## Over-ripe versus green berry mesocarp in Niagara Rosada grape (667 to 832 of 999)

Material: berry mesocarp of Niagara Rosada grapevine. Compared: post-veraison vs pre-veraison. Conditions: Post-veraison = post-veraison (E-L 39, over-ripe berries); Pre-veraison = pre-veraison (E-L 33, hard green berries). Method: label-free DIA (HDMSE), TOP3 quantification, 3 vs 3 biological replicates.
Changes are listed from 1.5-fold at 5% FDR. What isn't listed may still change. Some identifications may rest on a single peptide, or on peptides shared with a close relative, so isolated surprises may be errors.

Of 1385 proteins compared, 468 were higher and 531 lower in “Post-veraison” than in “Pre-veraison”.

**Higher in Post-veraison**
{"Gene": "VIT_18s0001g07130", "Accession": "F6H105", "Name": "GRAM domain-containing protein", "Fold": "2.3x", "Consistent replicates": "3/3", "q": 0.0001}
{"Gene": "VIT_18s0001g07240", "Accession": "A5AX75", "Name": "14_3_3 domain-containing protein", "Fold": "2.3x", "Consistent replicates": "3/3", "q": 0.0001}
{"Gene": "VIT_06s0004g04280", "Accession": "F6GV37", "Name": "ADF-H domain-containing protein", "Fold": "2.3x", "Consistent replicates": "3/3", "q": "6e-05"}
{"Gene": "VIT_18s0001g01430", "Accession": "F6HJC1", "Name": "GFO_IDH_MocA domain-containing protein", "Fold": "2.2x", "Consistent replicates": "3/3", "q": 0.0005}
{"Gene": "VIT_01s0011g00560", "Accession": "A5B3K2", "Name": "Plasma membrane-associated cation-binding protein 1", "Fold": "2.2x", "Consistent replicates": "3/3", "q": "2e-05"}
{"Gene": "VIT_14s0060g02140", "Accession": "F6I4M7", "Name": "Stress-related protein", "Fold": "2.2x", "Consistent replicates": "3/3", "q": 0.002}
{"Gene": "VIT_14s0066g00800", "Accession": "F6HUX3", "Name": "DUF1421 domain-containing protein", "Fold": "2.2x", "Consistent replicates": "3/3", "q": 0.0003}
{"Gene": "VIT_04s0008g05650", "Accession": "D7SUW1", "Name": "Vesicle-associated membrane protein 711", "Fold": "2.2x", "Consistent replicates": "3/3", "q": "9e-05"}
{"Gene": "VIT_04s0023g03210", "Accession": "F6GWN8", "Name": "Ribosomal_L2_C domain-containing protein", "Fold": "2.2x", "Consistent replicates": "3/3", "q": 0.01}
{"Gene": "VIT_11s0037g00180", "Accession": "F6HYJ1", "Name": "CYTOSOL_AP domain-containing protein", "Fold": "2.2x", "Consistent replicates": "3/3", "q": "5e-05"}
{"Gene": "VIT_10s0042g00070", "Accession": "A5BSR0", "Name": "Proteasome subunit alpha type", "Fold": "2.2x", "Consistent replicates": "3/3", "q": 0.0001}
{"Gene": "VIT_01s0146g00310", "Accession": "F6I1P0", "Name": "Pyruvate dehydrogenase E1 component subunit beta", "Fold": "2.2x", "Consistent replicates": "3/3", "q": "2e-05"}
{"Gene": "VIT_14s0060g01280", "Accession": "D7UA22", "Name": "H(+)-exporting diphosphatase", "Fold": "2.2x", "Consistent replicates": "3/3", "q": 0.0001}
{"Gene": "VIT_10s0071g01060", "Accession": "F6HVY1", "Name": "Pyruvate kinase", "Fold": "2.2x", "Consistent replicates": "3/3", "q": "5e-05"}
{"Gene": "VIT_07s0005g01330", "Accession": "D7U2H1", "Name": "small monomeric GTPase", "Fold": "2.2x", "Consistent replicates": "3/3", "q": "7e-05"}
{"Gene": "VIT_15s0021g00500", "Accession": "D7SM51", "Name": "Malic enzyme", "Fold": "2.2x", "Consistent replicates": "3/3", "q": 0.03}
{"Gene": "VIT_04s0023g03520", "Accession": "F6GWM3", "Name": "Cold shock domain-containing protein 3", "Fold": "2.2x", "Consistent replicates": "3/3", "q": 0.0003}
{"Gene": "VIT_16s0050g01150", "Accession": "F6H6C3", "Name": "HATPase_c domain-containing protein", "Fold": "2.2x", "Consistent replicates": "3/3", "q": 0.0005}
{"Gene": "VIT_18s0001g09460", "Accession": "E0CP56", "Name": "Snakin-1", "Fold": "2.2x", "Consistent replicates": "3/3", "q": 0.001}
{"Gene": "VIT_04s0079g00800", "Accession": "D7TA50", "Name": "DJ-1/PfpI domain-containing protein", "Fold": "2.2x", "Consistent replicates": "3/3", "q": 0.0009}
{"Gene": "VIT_10s0003g03870", "Accession": "D7TKA5", "Name": "Ornithine aminotransferase", "Fold": "2.1x", "Consistent replicates": "3/3", "q": 0.0004}
{"Gene": "VIT_08s0007g02350", "Accession": "A5ALF3", "Name": "LEA_2 domain-containing protein", "Fold": "2.1x", "Consistent replicates": "3/3", "q": 0.0003}
{"Gene": "VIT_03s0063g02500", "Accession": "D7TQ10", "Name": "C-CAP/cofactor C-like domain-containing protein", "Fold": "2.1x", "Consistent replicates": "3/3", "q": 0.0002}
{"Gene": "VIT_08s0040g03360", "Accession": "D7TQ86", "Name": "ADF-H domain-containing protein", "Fold": "2.1x", "Consistent replicates": "3/3", "q": 0.0001}
{"Gene": "VIT_03s0038g03120", "Accession": "F6I0W2", "Name": "Iso_dh domain-containing protein", "Fold": "2.1x", "Consistent replicates": "3/3", "q": 0.0001}
{"Gene": "VIT_11s0065g00320", "Accession": "D7T0M7", "Name": "Proteasome subunit beta", "Fold": "2.1x", "Consistent replicates": "3/3", "q": 0.007}
{"Gene": "VIT_16s0098g01200", "Accession": "E0CVA1", "Name": "Probable 6-phosphogluconolactonase", "Fold": "2.1x", "Consistent replicates": "3/3", "q": "5e-05"}
{"Gene": "VIT_13s0156g00180", "Accession": "D7TNT9", "Name": "Citrate synthase", "Fold": "2.1x", "Consistent replicates": "3/3", "q": "4e-05"}
{"Gene": "VIT_10s0003g05320", "Accession": "F6HLZ6", "Name": "Tubulin beta chain", "Fold": "2.1x", "Consistent replicates": "3/3", "q": "6e-05"}
{"Gene": "VIT_04s0159g00040", "Accession": "D7U187", "Name": "Glutathione S-transferase 3, mitochondrial", "Fold": "2.1x", "Consistent replicates": "3/3", "q": 0.0007}
{"Gene": "VIT_04s0023g02280", "Accession": "D7SP90", "Name": "Salicylate carboxymethyltransferase", "Fold": "2.1x", "Consistent replicates": "3/3", "q": 0.003}
{"Gene": "VIT_19s0177g00360", "Accession": "A5AU19", "Name": "Trafficking protein particle complex subunit", "Fold": "2.1x", "Consistent replicates": "3/3", "q": 0.0005}
{"Gene": "VIT_04s0044g00250", "Accession": "F6I0J6", "Name": "Cysteine synthase", "Fold": "2.1x", "Consistent replicates": "3/3", "q": 0.002}
{"Gene": "VIT_08s0007g01340", "Accession": "D7THF7", "Name": "PI31_Prot_N domain-containing protein", "Fold": "2.1x", "Consistent replicates": "3/3", "q": 0.0004}
{"Gene": "VIT_14s0068g00800", "Accession": "D7SVE8", "Name": "t-SNARE coiled-coil homology domain-containing protein", "Fold": "2.1x", "Consistent replicates": "3/3", "q": 0.0009}
{"Gene": "VIT_07s0005g03790", "Accession": "A5BF93", "Name": "Succinate--CoA ligase", "Fold": "2.1x", "Consistent replicates": "3/3", "q": "5e-05"}
{"Gene": "VIT_01s0011g03410", "Accession": "D7T959", "Name": "Ubiquitin receptor RAD23", "Fold": "2.1x", "Consistent replicates": "3/3", "q": 0.0002}
{"Gene": "VIT_17s0000g09780", "Accession": "F6GTP8", "Name": "Peptide-methionine (S)-S-oxide reductase", "Fold": "2x", "Consistent replicates": "3/3", "q": 0.0002}
{"Gene": "VIT_13s0067g02950", "Accession": "D7T4C9", "Name": "Macro domain-containing protein", "Fold": "2x", "Consistent replicates": "3/3", "q": 0.008}
{"Gene": "VIT_03s0132g00200", "Accession": "D7TFV8", "Name": "Methylmalonate-semialdehyde dehydrogenase (CoA acylating)", "Fold": "2x", "Consistent replicates": "3/3", "q": "9e-05"}
{"Gene": "VIT_12s0059g02150", "Accession": "D7TEL2", "Name": "Aconitate hydratase", "Fold": "2x", "Consistent replicates": "3/3", "q": 0.0002}
{"Gene": "ACO3", "Accession": "D7TB93", "Name": "1-aminocyclopropane-1-carboxylic acid oxidase 3", "Fold": "2x", "Consistent replicates": "3/3", "q": "5e-05"}
{"Gene": "VIT_18s0001g09420", "Accession": "F6GZN9", "Name": "PRISE-like Rossmann-fold domain-containing protein", "Fold": "2x", "Consistent replicates": "3/3", "q": "5e-05"}
{"Gene": "VIT_16s0013g00520", "Accession": "D7U755", "Name": "GTP-binding protein YPTM2", "Fold": "2x", "Consistent replicates": "3/3", "q": "2e-05"}
{"Gene": "VIT_13s0067g02990", "Accession": "F6HC76", "Name": "Superoxide dismutase", "Fold": "2x", "Consistent replicates": "3/3", "q": "9e-05"}
{"Gene": "VIT_15s0048g01750", "Accession": "F6I327", "Name": "FAS1 domain-containing protein", "Fold": "2x", "Consistent replicates": "3/3", "q": "3e-05"}
{"Gene": "VIT_04s0069g00860", "Accession": "F6H9I1", "Name": "Sarcosine oxidase", "Fold": "2x", "Consistent replicates": "3/3", "q": 0.003}
{"Gene": "VIT_11s0206g00120", "Accession": "D7SSP3", "Name": "Lipocln_cytosolic_FA-bd_dom domain-containing protein", "Fold": "2x", "Consistent replicates": "3/3", "q": 0.0006}
{"Gene": "VIT_02s0025g04210", "Accession": "D7TW56", "Name": "UDP-glucose 4-epimerase", "Fold": "2x", "Consistent replicates": "3/3", "q": 0.004}
{"Gene": "VIT_01s0026g01340", "Accession": "F6HPH1", "Name": "Glutathione transferase", "Fold": "2x", "Consistent replicates": "3/3", "q": 0.04}
{"Gene": "VIT_18s0001g03080", "Accession": "F6H0S4", "Name": "LysM domain-containing protein", "Fold": "2x", "Consistent replicates": "3/3", "q": 0.0003}
{"Gene": "VIT_07s0005g00030", "Accession": "F6HZ27", "Name": "Glutathione transferase", "Fold": "2x", "Consistent replicates": "3/3", "q": 0.006}
{"Gene": "VIT_00s1372g00020", "Accession": "D7SZ58", "Name": "GTP-binding protein YPTM2", "Fold": "2x", "Consistent replicates": "3/3", "q": "2e-05"}
{"Gene": "VIT_04s0023g03620", "Accession": "D7SNX7", "Name": "VWFA domain-containing protein", "Fold": "1.9x", "Consistent replicates": "3/3", "q": 0.004}
{"Gene": "VIT_12s0057g01270", "Accession": "D7TD95", "Name": "AMP-binding domain-containing protein", "Fold": "1.9x", "Consistent replicates": "3/3", "q": 0.008}
{"Gene": "VIT_12s0059g00570", "Accession": "F6HIB3", "Name": "FAS1 domain-containing protein", "Fold": "1.9x", "Consistent replicates": "3/3", "q": 0.01}
{"Gene": "VIT_15s0046g02010", "Accession": "A5AD40", "Name": "Mitogen-activated protein kinase", "Fold": "1.9x", "Consistent replicates": "3/3", "q": 0.0003}
{"Gene": "VIT_13s0139g00170", "Accession": "F6HVE9", "Name": "Uridine 5'-monophosphate synthase", "Fold": "1.9x", "Consistent replicates": "3/3", "q": 0.0005}
{"Gene": "VIT_03s0017g01060", "Accession": "D7TU83", "Name": "Peptidylprolyl isomerase", "Fold": "1.9x", "Consistent replicates": "3/3", "q": 0.006}
{"Gene": "VIT_12s0134g00430", "Accession": "F6GXR1", "Name": "Usp domain-containing protein", "Fold": "1.9x", "Consistent replicates": "3/3", "q": 0.0003}
{"Gene": "VIT_08s0007g06060", "Accession": "F6HLL8", "Name": "Glucan endo-1,3-beta-D-glucosidase", "Fold": "1.9x", "Consistent replicates": "3/3", "q": 0.004}
{"Gene": "VIT_01s0137g00180", "Accession": "F6GVK2", "Name": "Very-long-chain 3-oxoacyl-CoA reductase 1", "Fold": "1.9x", "Consistent replicates": "3/3", "q": 0.0004}
{"Gene": "VIT_01s0150g00400", "Accession": "D7TFL3", "Name": "Calnexin-like 1", "Fold": "1.9x", "Consistent replicates": "3/3", "q": 0.001}
{"Gene": "VIT_14s0060g02270", "Accession": "D7U9U6", "Name": "TCTP domain-containing protein", "Fold": "1.9x", "Consistent replicates": "3/3", "q": 0.002}
{"Gene": "VIT_14s0068g01280", "Accession": "D7SVJ2", "Name": "V-type proton ATPase subunit C", "Fold": "1.9x", "Consistent replicates": "3/3", "q": 0.0004}
{"Gene": "VIT_08s0058g00820", "Accession": "D7SR32", "Name": "Uncharacterized protein", "Fold": "1.9x", "Consistent replicates": "3/3", "q": 0.0004}
{"Gene": "VIT_12s0134g00510", "Accession": "F6GXR5", "Name": "Plastoquinol--plastocyanin reductase", "Fold": "1.9x", "Consistent replicates": "3/3", "q": 0.003}
{"Gene": "VIT_12s0059g00890", "Accession": "F6HIC8", "Name": "DLH domain-containing protein", "Fold": "1.9x", "Consistent replicates": "3/3", "q": 0.0004}
{"Gene": "EIF6", "Accession": "A5BR49", "Name": "Eukaryotic translation initiation factor 6", "Fold": "1.9x", "Consistent replicates": "3/3", "q": 0.005}
{"Gene": "VIT_08s0056g00190", "Accession": "C5DB51", "Name": "Pyruvate kinase", "Fold": "1.9x", "Consistent replicates": "3/3", "q": 0.0002}
{"Gene": "VIT_18s0001g06370", "Accession": "E0CRP4", "Name": "PEROXIDASE_4 domain-containing protein", "Fold": "1.9x", "Consistent replicates": "3/3", "q": 0.0001}
{"Gene": "VIT_11s0052g00020", "Accession": "A5AF64", "Name": "Ubiquitin-specific protease family C19-related protein", "Fold": "1.9x", "Consistent replicates": "3/3", "q": 0.002}
{"Gene": "VIT_17s0000g02670", "Accession": "D7SJ83", "Name": "Uncharacterized protein", "Fold": "1.9x", "Consistent replicates": "3/3", "q": 0.003}
{"Gene": "VIT_01s0011g05370", "Accession": "F6HFF7", "Name": "Phosphoglucomutase (alpha-D-glucose-1,6-bisphosphate-dependent)", "Fold": "1.9x", "Consistent replicates": "3/3", "q": "8e-05"}
{"Gene": "VIT_00s0199g00170", "Accession": "F6GZ61", "Name": "Cysteine desulfurase", "Fold": "1.8x", "Consistent replicates": "3/3", "q": 0.001}
{"Gene": "VIT_02s0025g00640", "Accession": "D7TV84", "Name": "Reticulon-like protein", "Fold": "1.8x", "Consistent replicates": "3/3", "q": 0.0005}
{"Gene": "VIT_18s0041g00430", "Accession": "F6I407", "Name": "Patellin-5", "Fold": "1.8x", "Consistent replicates": "3/3", "q": 0.0001}
{"Gene": "VIT_14s0030g02170", "Accession": "A5ALV6", "Name": "EF-hand domain-containing protein", "Fold": "1.8x", "Consistent replicates": "3/3", "q": 0.002}
{"Gene": "VIT_08s0040g02470", "Accession": "D7TQG4", "Name": "Inorganic diphosphatase", "Fold": "1.8x", "Consistent replicates": "3/3", "q": 0.0003}
{"Gene": "VIT_11s0052g01710", "Accession": "D7SQ37", "Name": "Xylose isomerase", "Fold": "1.8x", "Consistent replicates": "3/3", "q": 0.0003}
{"Gene": "VIT_15s0046g03030", "Accession": "F6I605", "Name": "C2 domain-containing protein", "Fold": "1.8x", "Consistent replicates": "3/3", "q": 0.0002}
{"Gene": "VIT_03s0038g01440", "Accession": "D7U5C1", "Name": "PNP_UDP_1 domain-containing protein", "Fold": "1.8x", "Consistent replicates": "3/3", "q": 0.0002}
{"Gene": "VIT_05s0051g00870", "Accession": "D7TS92", "Name": "Glutathione reductase", "Fold": "1.8x", "Consistent replicates": "3/3", "q": 0.0004}

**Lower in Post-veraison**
{"Gene name": "VIT_14s0030g00740", "Protein id": "A5BLR3", "Name": "Acyl carrier protein", "Fold": "2.7x", "Consistent replicates": "3/3", "q": 0.003}
{"Gene name": "VIT_14s0060g02160", "Protein id": "D7U9V6", "Name": "ATP-dependent Clp protease proteolytic subunit", "Fold": "2.7x", "Consistent replicates": "2/2", "q": 0.0003}
{"Gene name": "VIT_08s0007g01980", "Protein id": "D7THA1", "Name": "MPN domain-containing protein", "Fold": "2.6x", "Consistent replicates": "3/3", "q": "6e-05"}
{"Gene name": "VIT_06s0004g06860", "Protein id": "D7SJV3", "Name": "Clathrin heavy chain", "Fold": "2.6x", "Consistent replicates": "3/3", "q": "3e-05"}
{"Gene name": "VIT_02s0025g03270", "Protein id": "D7TVX4", "Name": "Uncharacterized protein", "Fold": "2.6x", "Consistent replicates": "3/3", "q": 0.0003}
{"Gene name": "VIT_14s0108g01560", "Protein id": "D7SXJ4", "Name": "Alpha-1,4 glucan phosphorylase", "Fold": "2.6x", "Consistent replicates": "3/3", "q": 0.0003}
{"Gene name": "VIT_13s0067g00270", "Protein id": "F6HC03", "Name": "60S acidic ribosomal protein P0", "Fold": "2.6x", "Consistent replicates": "3/3", "q": "1e-05"}
{"Gene name": "VIT_04s0008g00640", "Protein id": "D7STK8", "Name": "ENTH domain-containing protein", "Fold": "2.6x", "Consistent replicates": "3/3", "q": 0.0005}
{"Gene name": "VIT_07s0005g04440", "Protein id": "D7U382", "Name": "Epimerase domain-containing protein", "Fold": "2.6x", "Consistent replicates": "3/3", "q": "7e-05"}
{"Gene name": "VIT_17s0000g05540", "Protein id": "D7SIH5", "Name": "Plasma membrane ATPase", "Fold": "2.6x", "Consistent replicates": "3/3", "q": "1e-05"}
{"Gene name": "VIT_18s0001g01490", "Protein id": "A5ASV7", "Name": "GFO_IDH_MocA domain-containing protein", "Fold": "2.5x", "Consistent replicates": "3/3", "q": "6e-05"}
{"Gene name": "VIT_02s0025g03280", "Protein id": "D7TVX5", "Name": "Puromycin-sensitive aminopeptidase", "Fold": "2.5x", "Consistent replicates": "3/3", "q": "1e-05"}
{"Gene name": "VIT_12s0028g02650", "Protein id": "A5BKD0", "Name": "Ras-related protein Rab11B", "Fold": "2.5x", "Consistent replicates": "3/3", "q": "2e-05"}
{"Gene name": "VIT_18s0072g00970", "Protein id": "D7SR99", "Name": "PDZ domain-containing protein", "Fold": "2.5x", "Consistent replicates": "3/3", "q": 0.0002}
{"Gene name": "VIT_02s0033g00420", "Protein id": "F6I063", "Name": "40S ribosomal protein S28", "Fold": "2.5x", "Consistent replicates": "3/3", "q": 0.0002}
{"Gene name": "VIT_17s0000g03620", "Protein id": "D7SIZ7", "Name": "20 kDa chaperonin, chloroplastic", "Fold": "2.5x", "Consistent replicates": "3/3", "q": "8e-06"}
{"Gene name": "VIT_02s0025g02780", "Protein id": "D7TVT2", "Name": "60S acidic ribosomal protein P1", "Fold": "2.5x", "Consistent replicates": "3/3", "q": 0.005}
{"Gene name": "VIT_06s0004g05870", "Protein id": "F6GUV7", "Name": "Tubulin beta chain", "Fold": "2.5x", "Consistent replicates": "3/3", "q": 0.003}
{"Gene name": "VIT_04s0008g03620", "Protein id": "D7SUC3", "Name": "ER membrane protein complex subunit 1", "Fold": "2.4x", "Consistent replicates": "3/3", "q": 0.0004}
{"Gene name": "2KGR", "Protein id": "A5CAL1", "Name": "Glyoxylate/hydroxypyruvate/pyruvate reductase 2KGR", "Fold": "2.4x", "Consistent replicates": "3/3", "q": "3e-05"}
{"Gene name": "VIT_05s0077g02300", "Protein id": "F6H6Y6", "Name": "UDP-glucuronate decarboxylase", "Fold": "2.4x", "Consistent replicates": "3/3", "q": "6e-05"}
{"Gene name": "VIT_19s0014g02890", "Protein id": "E0CSM0", "Name": "Thioredoxin domain-containing protein", "Fold": "2.4x", "Consistent replicates": "3/3", "q": 0.0001}
{"Gene name": "VIT_08s0040g01480", "Protein id": "D7TQP5", "Name": "Cell division cycle protein 48-like", "Fold": "2.4x", "Consistent replicates": "3/3", "q": "1e-05"}
{"Gene name": "VIT_17s0000g10250", "Protein id": "D7SHA5", "Name": "PCI domain-containing protein", "Fold": "2.4x", "Consistent replicates": "3/3", "q": 0.0004}
{"Gene name": "VIT_09s0018g01920", "Protein id": "F6HBU4", "Name": "Exo84_C domain-containing protein", "Fold": "2.4x", "Consistent replicates": "3/3", "q": 0.001}
{"Gene name": "VIT_17s0000g07330", "Protein id": "F6GSZ1", "Name": "RRM domain-containing protein", "Fold": "2.4x", "Consistent replicates": "3/3", "q": 0.0001}
{"Gene name": "VIT_03s0038g02510", "Protein id": "D7U543", "Name": "glycerate dehydrogenase", "Fold": "2.4x", "Consistent replicates": "3/3", "q": 0.0005}
{"Gene name": "VIT_11s0037g00070", "Protein id": "D7U1A1", "Name": "Aldedh domain-containing protein", "Fold": "2.4x", "Consistent replicates": "3/3", "q": 0.0001}
{"Gene name": "VIT_01s0011g04490", "Protein id": "F6HFL0", "Name": "ATP synthase subunit beta", "Fold": "2.4x", "Consistent replicates": "3/3", "q": "2e-05"}
{"Gene name": "VIT_05s0020g01180", "Protein id": "D7T6C5", "Name": "AAA domain-containing protein", "Fold": "2.4x", "Consistent replicates": "3/3", "q": "3e-05"}
{"Gene name": "VIT_08s0007g08690", "Protein id": "D7THV1", "Name": "HP domain-containing protein", "Fold": "2.4x", "Consistent replicates": "3/3", "q": "6e-05"}
{"Gene name": "VIT_08s0040g02330", "Protein id": "A5C4C2", "Name": "Elongation factor 1-alpha", "Fold": "2.4x", "Consistent replicates": "3/3", "q": 0.0005}
{"Gene name": "VIT_04s0008g06880", "Protein id": "A5BA14", "Name": "ER membrane protein complex subunit 4", "Fold": "2.4x", "Consistent replicates": "3/3", "q": 0.0002}
{"Gene name": "VIT_12s0028g01080", "Protein id": "A5B1D3", "Name": "PsbP domain-containing protein", "Fold": "2.4x", "Consistent replicates": "3/3", "q": "2e-05"}
{"Gene name": "VIT_08s0007g03610", "Protein id": "D7TJ46", "Name": "Pyr_redox_2 domain-containing protein", "Fold": "2.4x", "Consistent replicates": "3/3", "q": "3e-05"}
{"Gene name": "VIT_11s0052g00290", "Protein id": "F6GXJ2", "Name": "60S ribosomal protein L7-4", "Fold": "2.4x", "Consistent replicates": "3/3", "q": "2e-05"}
{"Gene name": "VIT_14s0066g00450", "Protein id": "F6HUU6", "Name": "Altered inheritance of mitochondria protein 32", "Fold": "2.3x", "Consistent replicates": "3/3", "q": 0.0001}
{"Gene name": "VIT_00s0323g00080", "Protein id": "F6HHS2", "Name": "Elongation factor G, chloroplastic", "Fold": "2.3x", "Consistent replicates": "3/3", "q": 0.0006}
{"Gene name": "VIT_09s0070g00050", "Protein id": "D7U865", "Name": "40S ribosomal protein S12", "Fold": "2.3x", "Consistent replicates": "3/3", "q": 0.0001}
{"Gene name": "VIT_11s0016g02680", "Protein id": "F6HGX0", "Name": "Asparagine--tRNA ligase", "Fold": "2.3x", "Consistent replicates": "3/3", "q": 0.04}
{"Gene name": "psaA", "Protein id": "Q0ZJ20", "Name": "Photosystem I P700 chlorophyll a apoprotein A1", "Fold": "2.3x", "Consistent replicates": "3/3", "q": 0.0003}
{"Gene name": "VIT_08s0007g01700", "Protein id": "D7THC4", "Name": "Mitochondrial uncoupling protein 1", "Fold": "2.3x", "Consistent replicates": "3/3", "q": 0.01}
{"Gene name": "VIT_12s0055g01100", "Protein id": "D7STF0", "Name": "3-hydroxyacyl-[acyl-carrier-protein] dehydratase", "Fold": "2.3x", "Consistent replicates": "3/3", "q": 0.0005}
{"Gene name": "VIT_00s0670g00010", "Protein id": "D7TYZ1", "Name": "T-complex protein 1 subunit eta", "Fold": "2.3x", "Consistent replicates": "3/3", "q": "4e-05"}
{"Gene name": "VIT_19s0027g00760", "Protein id": "F6H4T7", "Name": "Tr-type G domain-containing protein", "Fold": "2.3x", "Consistent replicates": "3/3", "q": "2e-05"}
{"Gene name": "VIT_13s0019g00520", "Protein id": "D7TLX7", "Name": "Ras-related protein RABE1c", "Fold": "2.3x", "Consistent replicates": "3/3", "q": "8e-05"}
{"Gene name": "VIT_06s0004g01510", "Protein id": "D7SLA9", "Name": "Lipoxygenase", "Fold": "2.3x", "Consistent replicates": "3/3", "q": 0.0008}
{"Gene name": "VIT_19s0085g01150", "Protein id": "D7T0Z7", "Name": "Isocitrate dehydrogenase", "Fold": "2.3x", "Consistent replicates": "3/3", "q": 0.0001}
{"Gene name": "VIT_07s0005g01530", "Protein id": "D7U2J1", "Name": "ATP-dependent Clp protease proteolytic subunit", "Fold": "2.3x", "Consistent replicates": "3/3", "q": "4e-05"}
{"Gene name": "VIT_15s0021g02230", "Protein id": "D7SLU3", "Name": "T-complex protein 1 subunit alpha", "Fold": "2.2x", "Consistent replicates": "3/3", "q": "3e-05"}
{"Gene name": "VIT_10s0042g00800", "Protein id": "D7TEW7", "Name": "26S proteasome non-ATPase regulatory subunit 1 homolog", "Fold": "2.2x", "Consistent replicates": "3/3", "q": 0.0002}
{"Gene name": "VIT_04s0044g00020", "Protein id": "F6I0K4", "Name": "Catalase", "Fold": "2.2x", "Consistent replicates": "3/3", "q": "3e-05"}
{"Gene name": "VIT_08s0056g01640", "Protein id": "F6HMP3", "Name": "3-isopropylmalate dehydratase", "Fold": "2.2x", "Consistent replicates": "3/3", "q": 0.0002}
{"Gene name": "VIT_08s0007g01630", "Protein id": "F6HKY1", "Name": "Tubulin beta chain", "Fold": "2.2x", "Consistent replicates": "3/3", "q": "5e-05"}
{"Gene name": "VIT_06s0004g03240", "Protein id": "A5AFS1", "Name": "Elongation factor 1-alpha", "Fold": "2.2x", "Consistent replicates": "3/3", "q": 0.0001}
{"Gene name": "VIT_16s0022g00680", "Protein id": "D7T293", "Name": "Monocopper oxidase-like protein SKS1", "Fold": "2.2x", "Consistent replicates": "3/3", "q": 0.0001}
{"Gene name": "VIT_07s0031g02030", "Protein id": "F6H4C6", "Name": "RRM domain-containing protein", "Fold": "2.2x", "Consistent replicates": "3/3", "q": 0.0006}
{"Gene name": "VIT_19s0015g01760", "Protein id": "F6I4W8", "Name": "Photosystem I reaction center subunit V, chloroplastic", "Fold": "2.2x", "Consistent replicates": "3/3", "q": 0.002}
{"Gene name": "GER6", "Protein id": "A8QK92", "Name": "Germin-like protein", "Fold": "2.2x", "Consistent replicates": "3/3", "q": 0.0008}
{"Gene name": "VIT_18s0001g07280", "Protein id": "F6H116", "Name": "Glucose-6-phosphate isomerase", "Fold": "2.2x", "Consistent replicates": "3/3", "q": "7e-05"}
{"Gene name": "VIT_01s0011g06630", "Protein id": "A5AL04", "Name": "Eukaryotic translation initiation factor 3 subunit I", "Fold": "2.2x", "Consistent replicates": "3/3", "q": 0.0007}
{"Gene name": "VIT_00s0225g00220", "Protein id": "D7SYS4", "Name": "MHD domain-containing protein", "Fold": "2.2x", "Consistent replicates": "3/3", "q": 0.02}
{"Gene name": "VIT_13s0156g00070", "Protein id": "F6HPS1", "Name": "RNA helicase", "Fold": "2.2x", "Consistent replicates": "3/3", "q": 0.0002}
{"Gene name": "VIT_10s0003g03070", "Protein id": "F6HMJ0", "Name": "3-oxoacyl-[acyl-carrier-protein] synthase", "Fold": "2.2x", "Consistent replicates": "3/3", "q": "4e-05"}
{"Gene name": "VIT_08s0056g01570", "Protein id": "F6HMN8", "Name": "5-methyltetrahydropteroyltriglutamate--homocysteine S-methyltransferase", "Fold": "2.2x", "Consistent replicates": "3/3", "q": "2e-05"}
{"Gene name": "VIT_18s0001g13430", "Protein id": "F6GZQ1", "Name": "Coatomer subunit alpha", "Fold": "2.2x", "Consistent replicates": "3/3", "q": 0.0008}
{"Gene name": "VIT_11s0037g00330", "Protein id": "D7U1C3", "Name": "Nucleoid-associated protein, chloroplastic", "Fold": "2.2x", "Consistent replicates": "3/3", "q": 0.004}
{"Gene name": "VIT_03s0063g02100", "Protein id": "D7TPX8", "Name": "Dolichyl-diphosphooligosaccharide--protein glycosyltransferase 48 kDa subunit", "Fold": "2.1x", "Consistent replicates": "3/3", "q": 0.0003}
{"Gene name": "VIT_06s0004g01310", "Protein id": "F6GUE3", "Name": "Enoyl-[acyl-carrier-protein] reductase [NADH], chloroplastic", "Fold": "2.1x", "Consistent replicates": "3/3", "q": 0.0005}
{"Gene name": "VIT_06s0061g00670", "Protein id": "D7SNB1", "Name": "Short-chain dehydrogenase/reductase", "Fold": "2.1x", "Consistent replicates": "3/3", "q": 0.003}
{"Gene name": "VIT_11s0118g00350", "Protein id": "D7T4X2", "Name": "H(+)-exporting diphosphatase", "Fold": "2.1x", "Consistent replicates": "3/3", "q": 0.002}
{"Gene name": "VIT_07s0005g03640", "Protein id": "D7U318", "Name": "Dolichyl-diphosphooligosaccharide--protein glycosyltransferase subunit 2", "Fold": "2.1x", "Consistent replicates": "3/3", "q": 0.001}
{"Gene name": "VIT_07s0141g00770", "Protein id": "A5B3S9", "Name": "Ras-related protein RABA5e", "Fold": "2.1x", "Consistent replicates": "3/3", "q": 0.0006}
{"Gene name": "VIT_11s0016g01340", "Protein id": "F6HGP8", "Name": "Stress-response A/B barrel domain-containing protein", "Fold": "2.1x", "Consistent replicates": "3/3", "q": 0.02}
{"Gene name": "VIT_00s0551g00010", "Protein id": "A5B9M3", "Name": "Aconitase_C domain-containing protein", "Fold": "2.1x", "Consistent replicates": "3/3", "q": "2e-05"}
{"Gene name": "VIT_07s0005g01390", "Protein id": "D7U2H8", "Name": "Calreticulin", "Fold": "2.1x", "Consistent replicates": "3/3", "q": 0.0003}
{"Gene name": "VIT_03s0088g01250", "Protein id": "D7T3I7", "Name": "Aldo_ket_red domain-containing protein", "Fold": "2.1x", "Consistent replicates": "3/3", "q": "2e-05"}
{"Gene name": "psbD", "Protein id": "Q0ZJ25", "Name": "Photosystem II D2 protein", "Fold": "2.1x", "Consistent replicates": "3/3", "q": 0.0009}
{"Gene name": "VIT_17s0000g06270", "Protein id": "F6GT74", "Name": "Malate dehydrogenase", "Fold": "2.1x", "Consistent replicates": "3/3", "q": "7e-05"}
{"Gene name": "VIT_14s0068g02030", "Protein id": "D7SVQ2", "Name": "Mitochondrial import receptor subunit TOM20", "Fold": "2.1x", "Consistent replicates": "3/3", "q": "9e-05"}
{"Gene name": "VIT_16s0050g00380", "Protein id": "F6H6N2", "Name": "Tubulin beta chain", "Fold": "2.1x", "Consistent replicates": "3/3", "q": "8e-05"}
{"Gene name": "VIT_14s0068g01030", "Protein id": "F6H425", "Name": "Cytochrome b-c1 complex subunit Rieske, mitochondrial", "Fold": "2.1x", "Consistent replicates": "3/3", "q": 0.002}
{"Gene name": "VIT_18s0001g00480", "Protein id": "F6H0C8", "Name": "CCT-beta", "Fold": "2.1x", "Consistent replicates": "3/3", "q": 0.0003}